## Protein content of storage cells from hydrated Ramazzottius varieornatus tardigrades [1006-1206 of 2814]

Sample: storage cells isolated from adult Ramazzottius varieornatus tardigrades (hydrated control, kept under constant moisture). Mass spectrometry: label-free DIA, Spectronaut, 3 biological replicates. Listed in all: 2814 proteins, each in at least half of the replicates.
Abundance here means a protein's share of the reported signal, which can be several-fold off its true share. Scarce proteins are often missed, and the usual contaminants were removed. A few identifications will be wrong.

rank	gene	protein	amount (ppm)
1006	RvY_06597-1	DJ-1/PfpI domain-containing protein	62
1007	RvY_13095-1	Trans-1,2-dihydrobenzene-1,2-diol dehydrogenase	62
1008	RvY_08450-1	Uncharacterized protein	62
1009	RvY_02498-1	Large ribosomal subunit protein eL33	62
1010	RvY_12680	Uncharacterized protein	62
1011	RvY_14929-1	long-chain-fatty-acid--CoA ligase	62
1012	RvY_15405-1	KOW domain-containing protein	62
1013	RvY_05521-1	RRM domain-containing protein	62
1014	RvY_18222-1	FABP1	61
1015	RvY_06032-1	Uncharacterized protein	61
1016	RvY_07594-1	CUB domain-containing protein	61
1017	RvY_01074-1	Uncharacterized protein	61
1018	RvY_17258-1	G-patch domain-containing protein	61
1019	RvY_18356-1	Proteasome subunit alpha type	61
1020	RvY_02671-1	ATP-dependent (S)-NAD(P)H-hydrate dehydratase	61
1021	RvY_05362-1	Proteasome subunit alpha type	61
1022	RvY_17733-1	Neuroendocrine protein 7B2	61
1023	RvY_06817-1	Enoyl-CoA hydratase	61
1024	RvY_14529-1	PIN domain-containing protein	61
1025	RvY_10267-1	Uncharacterized protein	61
1026	RvY_03638-1	FABP4	61
1027	RvY_05191-1	peptidyl-tRNA hydrolase	61
1028	RvY_04050-1	Peptidase M13 N-terminal domain-containing protein	61
1029	RvY_16986-1	GOLD domain-containing protein	61
1030	RvY_04403-1	Uncharacterized protein	61
1031	RvY_19400-1	phenylalanine 4-monooxygenase	60
1032	RvY_02171-1	Succinate--CoA ligase [ADP-forming] subunit beta, mitochondrial	60
1033	RvY_16777-1	Enoyl reductase (ER) domain-containing protein	60
1034	RvY_09676-1	26S proteasome non-ATPase regulatory subunit 13	60
1035	RvY_16653-1	RRM domain-containing protein	60
1036	RvY_00803-1	Eukaryotic translation initiation factor 2A	60
1037	RvY_15266-1	SGNH hydrolase-type esterase domain-containing protein	60
1038	RvY_04987-1	Phosphoenolpyruvate carboxykinase [GTP]	59
1039	RvY_15451-1	Histone H2B	59
1040	RvY_10203-1	Eukaryotic translation initiation factor 3 subunit E	59
1041	RvY_10045-1	PRKR-interacting protein 1 homolog	59
1042	RvY_10660	Arf-GAP domain-containing protein	59
1043	RvY_15014-1	Uncharacterized protein	59
1044	RvY_07342-1	Ubiquitin-like domain-containing protein	59
1045	RvY_09122-1	UNC93-like protein MFSD11	59
1046	RvY_05250-1	F-actin-capping protein subunit alpha	59
1047	RvY_15436-1	Uncharacterized protein	59
1048	RvY_07344-1	Ran-GTPase activating protein 1 C-terminal domain-containing protein	59
1049	RvY_08508	Uncharacterized protein	58
1050	RvY_14333-1	mitogen-activated protein kinase	58
1051	RvY_01159-1	Prohibitin	58
1052	RvY_08118-1	Mitochondrial pyruvate carrier	58
1053	RvY_14200-1	AP complex subunit beta	58
1054	RvY_07679-1	Xaa-Pro dipeptidase	58
1055	RvY_16351	Globin domain-containing protein	58
1056	RvY_13285-1	Signal recognition particle 9 kDa protein	58
1057	RvY_17652-1	Uncharacterized protein	58
1058	RvY_05413-1	TatD	58
1059	RvY_13260	FAD-binding PCMH-type domain-containing protein	58
1060	RvY_03212-1	Malate dehydrogenase	58
1061	RvY_05966	Tropomodulin	58
1062	RvY_12069-1	Presequence protease, mitochondrial	57
1063	RvY_05937-1	Chitin-binding type-2 domain-containing protein	57
1064	RvY_18133-1	ATPase ASNA1 homolog	57
1065	RvY_17083-1	Phospholipase A-2-activating protein	57
1066	RvY_04026-1	AB hydrolase-1 domain-containing protein	57
1067	RvY_08665-1	HSP20-6	57
1068	RvY_00170-1	Cystatin domain-containing protein	57
1069	RvY_00385-1	UV excision repair protein RAD23	57
1070	RvY_15994-1	Protein-glucosylgalactosylhydroxylysine glucosidase	57
1071	RvY_07626-1	Probable cytosolic iron-sulfur protein assembly protein CIAO1 homolog	57
1072	RvY_07170-1	Nucleolar protein 58	57
1073	RvY_13144	NADH dehydrogenase [ubiquinone] 1 alpha subcomplex subunit 5	56
1074	RvY_15973-1	LTD domain-containing protein	56
1075	RvY_01623-1	ABC transporter domain-containing protein	56
1076	RvY_03754-1	Superoxide dismutase [Cu-Zn]	56
1077	RvY_09902-1	Cytochrome P450	56
1078	RvY_00759-1	LRAT domain-containing protein	56
1079	RvY_18924	EF-hand domain-containing protein	56
1080	RvY_04795-1	Aldose 1-epimerase	56
1081	RvY_06532-1	Charged multivesicular body protein 5	56
1082	RvY_09740-1	inositol-phosphate phosphatase	56
1083	RvY_00378-1	Uncharacterized protein	56
1084	RvY_10542-1	Ubiquitin-like modifier-activating enzyme 5	56
1085	RvY_15165	Proteasomal ubiquitin receptor ADRM1 homolog	55
1086	RvY_18167-1	Dynein light chain	55
1087	RvY_06265	Acid phosphatase	55
1088	RvY_04382-1	Phosphoacetylglucosamine mutase	55
1089	RvY_11379-1	Protein transport protein SEC23	55
1090	RvY_07130-1	LRRCT domain-containing protein	55
1091	RvY_00339-1	CUB domain-containing protein	55
1092	RvY_03517-1	Amino acid transporter	55
1093	RvY_14109-1	Uncharacterized protein	55
1094	RvY_06479-1	Vesicle-fusing ATPase	55
1095	RvY_17432-1	Isocitrate dehydrogenase [NAD] subunit, mitochondrial	54
1096	RvY_01104-1	Major facilitator superfamily (MFS) profile domain-containing protein	54
1097	RvY_14568-1	HistoneH1_1	54
1098	RvY_13861-1	DDHD domain-containing protein	54
1099	RvY_00685-1	Uncharacterized protein	54
1100	RvY_17664-1	CUE domain-containing protein	54
1101	RvY_03981	Uncharacterized protein	54
1102	RvY_09796-1	Protein NATD1	54
1103	RvY_06906-1	Transmembrane 9 superfamily member	54
1104	RvY_00840-1	Chitin-binding type-2 domain-containing protein	54
1105	RvY_06530-1	Medium-chain acyl-CoA ligase ACSF2, mitochondrial	54
1106	RvY_15366-1	EF-hand domain-containing protein	54
1107	RvY_10207-1	Metalloendopeptidase	54
1108	RvY_15236-1	RRM domain-containing protein	53
1109	RvY_14228	CSD domain-containing protein	53
1110	RvY_16941-1	Eukaryotic translation initiation factor 3 subunit I	53
1111	RvY_01272-1	ER membrane protein complex subunit 7 beta-sandwich domain-containing protein	53
1112	RvY_03281-1	Protein phosphatase inhibitor 2	53
1113	RvY_02980-1	L-type lectin-like domain-containing protein	53
1114	RvY_02930-1	Uncharacterized protein	53
1115	RvY_06165	Uncharacterized protein	53
1116	RvY_00981-1	Serine/threonine protein phosphatase 2A regulatory subunit	53
1117	RvY_08178-1	Trafficking protein particle complex subunit	53
1118	RvY_13510-1	Medium-chain acyl-CoA ligase ACSF2, mitochondrial	53
1119	RvY_13618-1	MICOS complex subunit MIC10	53
1120	RvY_13704-1	Thioredoxin domain-containing protein	53
1121	RvY_07474-1	Uncharacterized protein	53
1122	RvY_17604-1	Sorting nexin-3	52
1123	RvY_05705-1	GTP:AMP phosphotransferase, mitochondrial	52
1124	RvY_05232-1	Extended synaptotagmin-2	52
1125	RvY_11971-1	Sugar phosphate transporter domain-containing protein	52
1126	RvY_09924-1	HP domain-containing protein	52
1127	RvY_18307-1	Ammonium transporter AmtB-like domain-containing protein	52
1128	RvY_05655-1	Neuroglian	52
1129	RvY_17524-1	Vitellogenin domain-containing protein	52
1130	RvY_01057	Uncharacterized protein	52
1131	RvY_04640-1	Inosine-5'-monophosphate dehydrogenase	51
1132	RvY_10529	small monomeric GTPase	51
1133	RvY_17904-1	VIT domain-containing protein	51
1134	RvY_00871-1	Apoptosis inhibitor 5	51
1135	RvY_09278-1	CSD domain-containing protein	51
1136	RvY_17605-1	K Homology domain-containing protein	51
1137	RvY_06639-1	Glutathione synthetase	51
1138	RvY_15975-1	nicotinamidase	51
1139	RvY_16982-1	Cytosolic Fe-S cluster assembly factor NUBP1 homolog	51
1140	RvY_10349-1	Metalloendopeptidase	51
1141	RvY_08644-1	PDZ and LIM domain protein Zasp	51
1142	RvY_12767-1	Uncharacterized protein	50
1143	RvY_18701-1	3-hydroxyacyl-CoA dehydrogenase	50
1144	RvY_07434	Nas2 N-terminal domain-containing protein	50
1145	RvY_15952-1	ATP-dependent 6-phosphofructokinase	50
1146	RvY_12757-1	Lanosterol 14-alpha demethylase	50
1147	RvY_14834-1	Peroxiredoxin-5	50
1148	RvY_06574-1	Uncharacterized protein	50
1149	RvY_08726-1	Eukaryotic translation initiation factor 5	50
1150	RvY_16387-1	Leucine-rich repeat flightless-interacting protein 2	50
1151	RvY_07680-1	Cytochrome c domain-containing protein	50
1152	RvY_16116-1	C2H2-type domain-containing protein	50
1153	RvY_14872-1	NYN domain-containing protein	50
1154	RvY_05404-1	Transporter	50
1155	RvY_15449-1	TOG domain-containing protein	50
1156	RvY_06034	Uncharacterized protein	50
1157	RvY_11668-1	ATP-dependent Clp protease proteolytic subunit	50
1158	RvY_08525-1	Small ribosomal subunit protein uS15	50
1159	RvY_13653-1	BPTI/Kunitz inhibitor domain-containing protein	50
1160	RvY_05318-1	Phosphate carrier protein, mitochondrial	49
1161	RvY_06248-1	Polypeptide N-acetylgalactosaminyltransferase	49
1162	RvY_12719-1	Elongator complex protein 2	49
1163	RvY_15419-1	Ubiquitin-like protein NEDD8	49
1164	RvY_16575-1	Enoyl reductase (ER) domain-containing protein	49
1165	RvY_10491-1	SH3 domain-containing protein	49
1166	RvY_14508-1	Cystathionine beta-synthase	49
1167	RvY_11299	cGMP-dependent protein kinase	49
1168	RvY_16194-1	P-type domain-containing protein	49
1169	RvY_18392-1	LRRCT domain-containing protein	49
1170	RvY_02750-1	Histone-binding protein RBBP4-like N-terminal domain-containing protein	49
1171	RvY_13893-1	Sm domain-containing protein	49
1172	RvY_14289-1	Citrate transport protein	49
1173	RvY_08513-1	Mannosyl-oligosaccharide glucosidase	49
1174	RvY_12918-1	40S ribosomal protein S21	48
1175	RvY_19247-1	Uncharacterized protein	48
1176	RvY_18100	Nucleoprotein TPR	48
1177	RvY_09844-1	40S ribosomal protein S15	48
1178	RvY_17905-1	HSP20-5	48
1179	RvY_01967-1	ATP-binding cassette sub-family F member 1	48
1180	RvY_05402-1	Mesencephalic astrocyte-derived neurotrophic factor homolog	48
1181	RvY_07465-1	Chitin-binding type-2 domain-containing protein	48
1182	RvY_14326-1	Serine aminopeptidase S33 domain-containing protein	48
1183	RvY_15934-1	tRNA (uracil(54)-C(5))-methyltransferase	48
1184	RvY_05584-1	ATP synthase F(1) complex subunit gamma, mitochondrial	48
1185	RvY_07958-1	histone deacetylase	48
1186	RvY_09654	L-serine deaminase	48
1187	RvY_04731-1	Small monomeric GTPase	48
1188	RvY_15345-1	Small nuclear ribonucleoprotein G	47
1189	RvY_09507-1	Signal recognition particle 54 kDa protein	47
1190	RvY_13444-1	Peptidase M16 N-terminal domain-containing protein	47
1191	RvY_09095-1	Importin subunit alpha	47
1192	RvY_05573-1	Ras-related protein Rab-10	47
1193	RvY_09843-1	UDP-glucose:glycoprotein glucosyltransferase	47
1194	RvY_12882-1	Eukaryotic translation initiation factor 3 subunit H	46
1195	RvY_15731-1	Aspartate dehydrogenase domain-containing protein	46
1196	RvY_17890-1	PDZ domain-containing protein	46
1197	RvY_03379-1	Cytochrome c oxidase assembly factor 6	46
1198	RvY_14554-1	Enoyl reductase (ER) domain-containing protein	46
1199	RvY_09533-1	Tryptophan--tRNA ligase, cytoplasmic	46
1200	RvY_08664-1	Ferrochelatase	46
1201	RvY_05159-1	ABC1 atypical kinase-like domain-containing protein	46
1202	RvY_16060-1	deoxyribose-phosphate aldolase	46
1203	RvY_09232-1	Ribosomal protein S6 kinase	46
1204	RvY_14715-1	AAA+ ATPase domain-containing protein	46
1205	RvY_04340-1	AAA+ ATPase domain-containing protein	46
1206	RvY_07345-1	Uncharacterized protein	45